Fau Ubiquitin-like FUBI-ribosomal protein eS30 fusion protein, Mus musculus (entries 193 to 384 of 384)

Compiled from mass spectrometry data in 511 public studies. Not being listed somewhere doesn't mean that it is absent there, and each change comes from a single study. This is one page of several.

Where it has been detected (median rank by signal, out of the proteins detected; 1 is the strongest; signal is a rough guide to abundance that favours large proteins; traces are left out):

lung neutrophils  no. 1600 of 3800 (1 study)
induced regulatory T cells  no. 1700 of 3800 (1 study)
full-grown oocytes  no. 1600 of 3400 (1 study)
Purkinje cells  no. 1400 of 2600 (1 study)
glomerular endothelial cells  no. 1800 of 4000 (1 study)
spermatogonia  no. 2200 of 5900 (2 studies, 2000 to 2500)
lung tumor  no. 2000 of 4400 (1 study)
hypothalamus  no. 2400 of 6600 (2 studies, 780 to 4100)
spinal cord neural stem cells  no. 2200 of 5400 (1 study)
cardiac endothelial cells  no. 1400 of 2100 (1 study)
subcutaneous white adipose tissue  no. 2600 of 7100 (2 studies, 1700 to 3400)
colon epithelial cells  no. 2100 of 4700 (4 studies, 750 to 3200)
preosteoclasts  no. 2400 of 5600 (1 study)
small intestine  no. 2700 of 6900 (1 study)
AML cells  no. 2400 of 5600 (1 study)
hippocampal graft (Homo sapiens with Mus musculus)  no. 2900 of 7600 (1 study)
quadriceps muscle  no. 2100 of 4000 (1 study)
embryo head  no. 2900 of 7400 (1 study)
left atrium  no. 2500 of 5300 (2 studies, 2400 to 2600)
heart left ventricle  no. 2300 of 4200 (1 study)
calvarial osteoblasts  no. 2500 of 4800 (1 study)
prefrontal cortex  no. 2800 of 6300 (2 studies, 1300 to 4300)
mesangial cells  no. 2100 of 3500 (1 study)
hepatoma cells  no. 3400 of 8600 (1 study)
bone marrow neutrophils  no. 2400 of 4100 (2 studies, 2100 to 2700)
colon epithelium (Mus musculus with Citrobacter rodentium)  no. 3200 of 6300 (1 study)
right atrium  no. 3000 of 5500 (2 studies, 2800 to 3200)
B cells  no. 3400 of 6800 (2 studies, 2300 to 4500)
neocortex  no. 3000 of 5100 (1 study)
B16 cells  no. 3200 of 5600 (1 study)
MutuDC cells  no. 3500 of 6400 (1 study)
stomach  no. 3800 of 7400 (2 studies, 3100 to 4500)
spermatocytes  no. 3700 of 7000 (1 study)
lung fibroblasts  no. 3900 of 7100 (1 study)
B16-F10 cells  no. 4200 of 7400 (1 study)
forebrain  no. 4400 of 7600 (1 study)
liver sinusoidal endothelial cells  no. 4400 of 6500 (1 study)
thalamus  no. 5300 of 8800 (1 study)

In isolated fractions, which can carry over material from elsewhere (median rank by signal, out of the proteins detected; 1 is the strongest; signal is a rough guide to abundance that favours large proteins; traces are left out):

liver, nuclear extract  no. 77 of 6500 (1 study)
mesothelial cells, cytosol  no. 87 of 4200 (1 study)
pluripotent stem cells, chromatin  no. 110 of 5600 (1 study)
hepatic stellate cells, cytosol  no. 88 of 3100 (1 study)
kidney, nuclear extract  no. 180 of 7200 (1 study)
frontal cortex, synaptosomes  no. 120 of 3000 (1 study)
embryonic stem cells, acid-extracted histones  no. 85 of 1200 (1 study)
small intestinal epithelial cells, cytosol  no. 180 of 4900 (1 study)
J774 macrophages, light membranes  no. 150 of 3100 (1 study)
Neuro-2a cells, insoluble fraction  no. 76 of 800 (1 study)
GT1-7 cells, mitochondria  no. 160 of 3400 (1 study)
iKras PDAC cells, OOPS organic phase  no. 140 of 2600 (1 study)
pachytene/diplotene/diakinesis spermatocytes, chromatin  no. 130 of 2000 (1 study)
GT1-7 cells, light organelle pellet  no. 180 of 3500 (1 study)
Neuro-2a cells, soluble fraction  no. 110 of 1300 (1 study)
dental epithelium, nucleus  no. 150 of 2000 (1 study)
B16-F10 cells, protein aggregates  no. 130 of 1400 (1 study)
embryonic stem cells, chromatin  no. 250 of 4200 (3 studies, 130 to 1400)
embryonic stem cells, nucleus  no. 330 of 6700 (1 study)
forebrain, ribosome-enriched fraction  no. 81 of 400 (1 study)
cortical neuron soma, soma  no. 340 of 5800 (1 study)
neocortex, polysomes  no. 210 of 2000 (1 study)
mesothelial cells, membranes  no. 360 of 6000 (1 study)
embryonic tissues, ribosomes  no. 120 of 570 (1 study)
leptotene/zygotene spermatocytes, chromatin  no. 200 of 1700 (1 study)
lung, nuclear extract  no. 440 of 7400 (1 study)
iKras PDAC cells, RNA-bound proteins (OOPS interface)  no. 250 of 2200 (1 study)
small intestinal epithelial cells, membranes  no. 440 of 6400 (1 study)
embryonic stem cells, ribosome-associated proteins  no. 150 of 730 (1 study)
hepatic stellate cells, membranes  no. 360 of 3900 (1 study)
neocortex, 80S ribosomes  no. 270 of 2200 (1 study)
liver, membranes  no. 380 of 3500 (1 study)
hippocampus, soluble fraction  no. 270 of 1500 (1 study)
embryonic stem cells, ribosome pellet  no. 190 of 730 (1 study)
embryonic stem cells, mitotic chromosomes  no. 450 of 3100 (1 study)
inferior colliculus, synaptosome-enriched P2 fraction  no. 600 of 4700 (1 study)
heart, membranes  no. 460 of 2700 (1 study)
liver, cytoplasm  no. 770 of 6600 (1 study)
brain, pericentric heterochromatin  no. 530 of 2800 (1 study)
cerebral cortex, cytosol  no. 910 of 8200 (1 study)
bone marrow, cytoplasm  no. 880 of 7300 (1 study)
brain, nucleus  no. 580 of 3100 (1 study)
hippocampus, cytosol  no. 1100 of 7800 (1 study)
liver, mitochondria  no. 580 of 2200 (3 studies, 490 to 690)
liver, nucleus  no. 680 of 2800 (1 study)
9091 pancreatic cancer cells, culture medium  no. 680 of 2700 (1 study)
liver, pericentric heterochromatin  no. 620 of 2100 (1 study)
retina outer nuclear layer, outer nuclear layer  no. 860 of 3200 (1 study)
retina photoreceptor segments, photoreceptor segments  no. 850 of 3000 (1 study)
hippocampus, synaptosomes  no. 1500 of 8100 (1 study)
embryonic fibroblasts, membranes  no. 1100 of 3700 (1 study)
cerebral cortex, synaptosomes  no. 1900 of 8100 (1 study)

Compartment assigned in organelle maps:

nucleus  liver
40s ribosomal subunit  E14TG2a cells
40S ribosome  E14TG2a cells

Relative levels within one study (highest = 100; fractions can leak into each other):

liver 100, kidney 84, brain 14
spleen 100, thymus 85, lung 34
blastocyst 100, morula 74, 8-cell embryo 37, late 1-cell embryo 32, down to late 2-cell embryo 18
skeletal muscle 100, muscle-tendon junction 41, tendon 34
BV-2 cells 100, cultured microglia 91, microglia 47
liver 100, bone marrow 60, spleen 53, brain 27, down to subcutaneous white adipose tissue 3
paw skin 100, dorsal root ganglion 69, dorsal spinal cord 19, sciatic nerve 15
fractions of neural stem cells: cytosol 100, whole 52, nucleus 24
fractions of 4T1 cells: 2800 g pellet 100, large extracellular vesicles 45, small extracellular vesicles 31, blebbisomes 4

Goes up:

50 uM H2O2 for 12 h vs untreated, in mouse 661W photoreceptor-derived cells: 5.5× (n=3)
activated vs naive, in primary B cells from mouse lymph nodes: 5.7× (n=3)
LPS and IL-4 (24 h) vs naive, in CD19+ B cells sorted from lymph nodes of adult C57BL/6 mice: 3.3× (n=3)
anti-CD40 (40 h) vs naive, in B cells purified from lymph nodes of adult C57BL/6 mice: 2.4× (n=3)
anti-CD40 + IL-4 (40 h) vs naive, in B cells purified from lymph nodes of adult C57BL/6 mice: 2.5× (n=3)
anti-IgM (40 h) vs naive, in B cells purified from lymph nodes of adult C57BL/6 mice: 4.2× (n=3)
anti-IgM + anti-CD40 (40 h) vs naive, in B cells purified from lymph nodes of adult C57BL/6 mice: 4.3× (n=3); this study has 2 more such comparisons
Ant2 knockout vs wild type, in CD8 T cells from spleen of mice: quantified only in Ant2 knockout (n=5)
CD3/CD28 stimulation for 48 h vs not stimulated, Foxk1 knockout, in CD8+ T cells from wild-type mice: 3.1× (n=4)
Yamanaka factor induction (i4F-NES) vs control, in cortex of E15.5 mouse embryos: 1.7× (n=4)
RAPIDASH eluate vs sucrose cushion pellet, in ribosome-associated proteins enriched by RAPIDASH from mouse E14 embryonic stem cells vs ribosome-containing sucrose cushion pellet from mouse E14 embryonic stem cells: 1.7× (n=3)
120 h vs 0 h, in mouse embryonic stem cell-derived gastruloids: 3.5× (n=3)
72 h vs 0 h, in mouse embryonic stem cell-derived gastruloids: 2.2× (n=3)
heterozygous Chchd10 mutant knock-in vs wild type, in heart tissue of mice: 1.4× (n=4)
Pam3CSK4 (100 ng/mL, 6 h) vs untreated, in immortalized bone-marrow-derived macrophages from mice: 1.7× (n=3)
Pam3CSK4 priming then transfected Kdo2-lipid A vs untreated, in immortalized bone-marrow-derived macrophages from mice: 1.8× (n=3)
LPS (6 h) vs untreated, in immortalized mouse macrophages (wild type): 3.6× (n=3)
LPS (6 h) vs untreated, in MARCKS knockout cells, in immortalized mouse macrophages with CRISPR MARCKS knockout: 6.9× (n=3)
LPS (24 h) vs untreated, in MARCKS knockout cells, in immortalized mouse macrophages with CRISPR MARCKS knockout: 4.5× (n=3)
wild-type Citrobacter rodentium infection vs uninfected, in intestinal epithelial cells isolated from the colon of mice: 2.1× (n=2)
DEN-induced tumor vs saline-treated liver, in mitochondria isolated from liver of adult C3H/HeJ mice: 1.5× (n=8)
DEN-induced tumor vs nontumor tissue of DEN-treated mice, in mitochondria isolated from liver of adult C3H/HeJ mice: 1.7× (n=9)
450 mOsm/l medium vs 350 mOsm/l control, both at 37 °C, in quiescent primary lung fibroblasts from mice, grown to confluence in culture: 1.4× (n=2)
IL-4 vs untreated, in cultured primary mouse mast cells: 4.3× (n=4)
IgE and IL-4 vs untreated, in cultured primary mouse mast cells: 3.1× (n=4)
IgE and IL-33 vs untreated, in cultured primary mouse mast cells: 3.2× (n=4)
IL-4 and IL-33 vs untreated, in cultured primary mouse mast cells: 5.6× (n=4)
IgE, IL-4 and IL-33 vs untreated, in cultured primary mouse mast cells: 4× (n=4)
osmotic stress (sucrose 450 mosm/L, 24 h) vs control medium, both mock transfected, in mouse embryonic fibroblast (MEF) cells: 1.7× (n=5)
Ndufs4 knockout vs non-targeting control, in allograft tumors of mouse melanoma cells grown in C57BL/6 mice: 2.6× (n=4)
morula vs 8-cell embryo, in mouse oocytes and preimplantation embryos: 2× (n=3)
valinomycin vs vehicle, in mouse NIH-3T3 fibroblasts: 1.5× (n=3)
24 h 2D culture of primary hepatocytes vs whole liver, in primary hepatocytes isolated from liver of adult male C57BL/6NTac mice and 2D-cultured vs liver of adult male C57BL/6NTac mice: 3.5× (n=8)
early diplotene vs late pachytene spermatocytes, in sorted male germ cells from mouse testis: 2.3× (n=3)
cold (5 °C) vs thermoneutral (30 °C), 3 weeks, in subcutaneous white adipose tissue of male C57BL/6J mice: 1.6× (n=5)
high-fat diet in low responders vs control diet, in visceral white adipose tissue of adult male C57BL/6 mice: 3.8× (n=6)

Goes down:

trametinib plus nintedanib (3 days) vs untreated, in secreted proteins in concentrated culture supernatant of mouse 9091 pancreatic cancer cells: 1.8× (n=3)
trametinib plus nintedanib (7 days) vs untreated, in secreted proteins in concentrated culture supernatant of mouse 9091 pancreatic cancer cells: 2× (n=3)
LPS + IL-4 stimulation vs naive, in primary B cells from mouse lymph nodes, activated in culture: 2.1× (n=3)
DSS-induced colitis vs healthy control, in colon of adult C57BL/6 mice: 2.5× (n=2)
day 4 neutrophils vs day 0 progenitors, control cells, in neutrophils differentiated from mouse Hoxb8 cells for 4 days vs mouse Hoxb8 cell-derived progenitors, before differentiation: quantified only in d0 control (n=3)
high-fat diet-induced obesity vs chow-fed control, in inguinal white adipose tissue of adult male C57BL/6J mice: 2.1× (n=5)
differentiated enterocyte-like state (Wnt inhibition with IWP-2) vs crypt-like state (Wnt stimulation with CHIR99021), in mini-gut organoids grown from mouse Lgr5+ intestinal stem cells in Matrigel: 1.5× (n=3)
differentiated (Wnt inhibition, IWP-2) vs crypt-like (Wnt stimulation, CHIR99021), in mini-gut organoids grown in Matrigel from mouse Lgr5+ intestinal stem cells: 1.5× (n=3)
young plasma sEV injection vs PBS injection, in kidney of 21-month-old male C57BL/6J mice: 1.4× (n=4)
ischemia-reperfusion injury vs sham, both on methionine-deprived diet, in kidney of male mice: 2.4× (n=3)
K6W-Ub transgenic vs wild type, at postnatal day 1, in whole lenses of postnatal day 1 C57BL/6J mice: 1.5× (n=3)
postnatal day 30 vs postnatal day 1, wild type, in whole lenses of postnatal day 30 C57BL/6J mice vs whole lenses of postnatal day 1 C57BL/6J mice: 1.6× (n=3)
high-fat diet vs normal chow diet, in liver of mice: 1.6× (n=8)
lorlatinib vs DMSO, in mouse lung tumor-derived cells expressing Eml4-Alk variant 3: 1.8× (n=4)
CpG vs mock, in MutuDC dendritic cell line from mouse: 1.7× (n=3)
bafilomycin A1 vs mock, in MutuDC dendritic cell line from mouse: 2.5× (n=3)
cycloheximide vs control, in mouse NIH/3T3 fibroblasts: 1.9× (n=4)
beta-cell Vps41 knockout vs floxed control, in pancreatic islets of female mice: 1.8× (n=3)
Psmb7 knockout vs ROSA control knockout, both stimulated with LPS, in RAW264.7-Dox-Cas9 mouse macrophage cells with Cas9 induced by doxycycline: 1.7× (n=3)
hypoxia vs normoxia, wild type, in murine T cells: 1.5× (n=4)

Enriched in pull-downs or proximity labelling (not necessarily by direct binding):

UV cross-linked vs non-cross-linked, wild type, in RNA-bound peptides from brain cells of 12-week-old wild-type and R6/2 Huntington's disease model mice: 53× (n=5)
UV cross-linked vs non-cross-linked, R6/2 model, in RNA-bound peptides from brain cells of 12-week-old wild-type and R6/2 Huntington's disease model mice: quantified only in HD UV (n=5)
MECP2 BioID pull-down vs luciferase BioID control, in BioID streptavidin pull-downs from cultured mouse cortical neurons: 4× (n=3)
BirA*-Roquin-1 pull-down vs BirA* alone, in streptavidin pull-downs of BirA*-fusion proximity labeling in mouse embryonic fibroblasts (MEFs): 3.1× (n=4)
HA ribosome pull-down vs control without HA, sham surgery, in TRAP eluates from hearts of RiboTag mice: 44× (n=4)
HA ribosome pull-down vs control without HA, after transverse aortic constriction, in TRAP eluates from hearts of RiboTag mice: 75× (n=4)
cilia-targeted BioID2 vs BioID2 alone, in Dlg1 knockout cells, in streptavidin pull-downs from mouse IMCD3 cells expressing BioID2 fusion constructs: 2.1× (n=6, technical repeats)
BMAL1 pull-down vs IgG control, ZT4, in chromatin immunoprecipitates from formaldehyde-crosslinked lung of C57BL/6N mice: quantified only in BMAL1 ZT4 (n=3)
CLOCK pull-down vs IgG control, ZT4, in chromatin immunoprecipitates from formaldehyde-crosslinked lung of C57BL/6N mice: quantified only in CLOCK ZT4 (n=3)
hnRNP R antibody pull-down vs control IgG, in anti-hnRNP R immunoprecipitates from cultured mouse embryonic spinal motoneurons: quantified only in hnRNP R IP (n=3)
BIN1 isoform 1-TurboID vs cytosolic TurboID proximity labeling, in streptavidin pull-downs of TurboID-biotinylated proteins from mouse N2a neuroblastoma cells stably expressing TurboID, labelled with 50 µM biotin for 30 min: 2.5× (n=3)
ZDHHC20 Y181G vs wild-type ZDHHC20, both with C18-Bz palmitate probe, in probe-labelled protein pull-downs from mouse PDA530 Met pancreatic cancer cells overexpressing ZDHHC20: 2× (n=4)
SSBP1 antibody vs PABPC1 antibody, in antibody-guided proximity-labeling pull-downs from mouse RAW264.7 macrophage cells: 2.7× (n=3)
TurboID-TTP pull-down vs TurboID alone, both after epoxomicin for 4 h, in streptavidin pull-downs of biotinylated proteins from mouse RAW264.7 macrophage cells expressing TurboID: 2.1× (n=3)
p3xFlag-HMGB1 pull-down vs non-tagged HMGB1 control, both LPS-treated, in anti-FLAG pull-downs from culture supernatant of mouse SIM-A9 microglial cells with doxycycline-induced HMGB1 expression: 2.1× (n=3)

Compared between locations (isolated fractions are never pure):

FnBPA5-positive vs FnBPA5-negative regions, in Salmonella-infected cecal mucosa of adult C57BL/6 mice, laser-capture microdissected, day 3 after infection: 2.3× lower (n=4)
GFP-positive interneurons vs GFP-negative cells, both from sham mice, in Mus musculus: 1.7× higher (n=6)
dorsal spinal cord vs dorsal root ganglia, in Mus musculus: 3.3× lower (n=6)
kidney vs brain, in Mus musculus: 5.8× higher (n=2)
kidney vs liver, ZT4, in Mus musculus nuclear extract: 2.2× lower (n=3)
kidney vs liver, ZT7, in Mus musculus nuclear extract: 2.5× lower (n=3)
kidney vs liver, ZT10, in Mus musculus nuclear extract: 3.6× lower (n=3)
liver vs brain, in Mus musculus: 7× higher (n=2)
lung vs kidney, in Mus musculus: quantified only in lung (n=3)
lung vs liver, ZT7, in Mus musculus nuclear extract: 5.7× lower (n=3)
lung vs liver, ZT10, in Mus musculus nuclear extract: 3× lower (n=3)
nucleus vs whole cell input, in mouse neural stem cells: 2.2× lower (n=4)
nucleus vs cytosol, in mouse neural stem cells: 4.2× lower (n=4)
right atrium vs right ventricle, in heart tissue of mice: 3.7× lower (n=3)
TIS vs parental cell lysate, in Mus musculus T-cell blasts: 9.2× lower (n=3)
exosomes vs parental cell lysate, in Mus musculus T-cell blasts: 26× lower (n=3)
TIS vs parental cell lysate, in Mus musculus T-cell blasts: 39× lower (n=3)
exosomes vs parental cell lysate, in Mus musculus T-cell blasts: 1.7× lower (n=3)
tendon vs central muscle, in soleus muscle of mice, dissected into parts: 2.9× lower (n=4)